**nusA, Transcription termination/antitermination protein NusA, Escherichia coli**

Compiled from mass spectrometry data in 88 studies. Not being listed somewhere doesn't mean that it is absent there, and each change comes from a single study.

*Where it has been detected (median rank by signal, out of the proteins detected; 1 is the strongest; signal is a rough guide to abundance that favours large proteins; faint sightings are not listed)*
* cultured cells (Escherichia coli with Escherichia virus T7) [rank 100 of 2700 (1 study)]
* adhered cells [rank 77 of 1000 (1 study)]
* cultured cells (Escherichia coli with Piromyces finnis) [rank 130 of 1600 (1 study)]
* cultured cells (Escherichia coli with Eggerthella lenta) [rank 150 of 1300 (1 study)]
* cultured cells [rank 170 of 1600 (72 studies, middle half 140 to 220)]
* cultured cells (Escherichia coli with Escherichia phage hildybeyeler) [rank 230 of 2400 (1 study)]
* biofilm [rank 220 of 2100 (2 studies, 180 to 260)]
* SNU-C5 cells (Homo sapiens with Escherichia coli) [rank 3100 of 9100 (1 study)]

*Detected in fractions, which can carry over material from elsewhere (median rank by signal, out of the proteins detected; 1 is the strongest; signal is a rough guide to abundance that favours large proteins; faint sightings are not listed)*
* cultured cells, 30S ribosomal particles [rank 56 of 1000 (1 study)]
* cultured cells, 20S particles [rank 67 of 1100 (1 study)]
* culture medium (Escherichia phage lambda with Escherichia coli) [rank 86 of 1500 (1 study)]
* cultured cells, OOPS interphase [rank 72 of 1100 (1 study)]
* cultured cells, soluble high molecular weight fraction [rank 150 of 1800 (1 study)]
* cultured cells, 40S particles [rank 140 of 1000 (1 study)]
* cultured cells, 50S ribosomal particles [rank 160 of 860 (1 study)]
* cultured cells, Tris-soluble fraction [rank 170 of 830 (1 study)]
* cultured cells, ribosomes [rank 160 of 660 (1 study)]
* cultured cells, insoluble fraction [rank 240 of 1500 (4 studies, 120 to 540)]
* cultured cells, inclusion bodies [rank 220 of 1100 (1 study)]
* colony biofilm, outer membrane and extracellular matrix [rank 160 of 610 (1 study)]
* cultured cells, soluble fraction [rank 320 of 2100 (1 study)]
* cultured cells, membrane vesicles, gradient fraction 10 [rank 300 of 1100 (1 study)]
* cultured cells, membrane vesicles, gradient fraction 11 [rank 400 of 1900 (1 study)]
* cultured cells, protein aggregates [rank 450 of 2400 (1 study)]
* cultured cells, membrane vesicles [rank 360 of 1500 (1 study)]
* cultured cells, membrane vesicles, gradient fraction 8 [rank 450 of 2000 (1 study)]
* cultured cells, membranes [rank 600 of 2000 (1 study)]

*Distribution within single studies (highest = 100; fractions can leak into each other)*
* fractions of cultured cells: membrane vesicles, gradient fraction 11 100, membrane vesicles 91, membrane vesicles, gradient fraction 8 90, membrane vesicles, gradient fraction 10 78, down to membrane vesicles, gradient fraction 3 42
* fractions of cultured cells: Tris-soluble fraction 100, Tris/SDS-soluble fraction 22

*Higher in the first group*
* rpoB H526Y mutant vs wild type [Escherichia coli MG1655 cultures grown to mid-log phase]: 2.5× (n=3)
* evolved K4Me1 vs K4e parental strain, during mevalonate production [engineered formatotrophic Escherichia coli K4 strains carrying the mevalonate pathway plasmid]: 2.4× (n=4)
* evolved K4Me2 vs K4e parental strain, during mevalonate production [engineered formatotrophic Escherichia coli K4 strains carrying the mevalonate pathway plasmid]: 2.1× (n=4)
* evolved K4Me1 vs K4e parental strain [engineered formatotrophic Escherichia coli K4 strains]: 1.7× (n=3)
* evolved K4Me2 vs K4e parental strain [engineered formatotrophic Escherichia coli K4 strains]: 1.7× (n=3)
* EPEC-0 infection (2 h) vs uninfected [human SNU-C5 colorectal cancer cells]: 9.9× (n=2)
* EPEC-1 infection (2 h) vs uninfected [human SNU-C5 colorectal cancer cells]: 50× (n=2)
* EPEC-2 infection (2 h) vs uninfected [human SNU-C5 colorectal cancer cells]: 40× (n=2)
* EPEC-1 TirAA infection (2 h) vs uninfected [human SNU-C5 colorectal cancer cells]: 60× (n=2)

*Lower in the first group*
* early stationary phase vs exponential phase [OOPS interphase (protein-RNA adducts) from UV-cross-linked Escherichia coli K-12 DH5α cells grown in M9LB medium]: 1.5× (n=3)

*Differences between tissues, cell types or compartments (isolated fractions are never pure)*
* Tris/Triton X-100-soluble fraction vs Tris-soluble fraction [Escherichia coli K-12 MG1655 cells grown in LB to early stationary phase]: quantified only in Tris-soluble (n=3)
* Tris/SDS-soluble fraction vs Tris-soluble fraction [Escherichia coli K-12 MG1655 cells grown in LB to early stationary phase]: 4.8× lower (n=3)